== LOC107050604, EF-hand domain-containing protein, Gallus gallus [A0A3Q2U374] ==

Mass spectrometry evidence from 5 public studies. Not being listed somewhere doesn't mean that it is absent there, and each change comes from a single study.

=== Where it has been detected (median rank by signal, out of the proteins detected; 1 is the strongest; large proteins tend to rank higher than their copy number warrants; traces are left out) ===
* midbrain: rank 760 of 5800 (1 study)
* chondrogenic micromass culture: rank 1100 of 5900 (1 study)
* breast muscle: rank 880 of 1300 (1 study)
* bursa of Fabricius (Gallus gallus with Reticuloendotheliosis virus): rank 1900 of 5600 (1 study)

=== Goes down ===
* day 6 vs day 1 of chondrogenic culture [chondrogenic micromass cultures from chicken embryonic limb bud chondroprogenitor cells]: 1.9× (n=3)

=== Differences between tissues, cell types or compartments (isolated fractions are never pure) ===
* migrasomes (collagen) vs cell body [Gallus gallus embryo cells]: 2.5× higher (n=3)
* migrasomes (trypsin) vs cell body [Gallus gallus embryo cells]: 2.8× higher (n=2)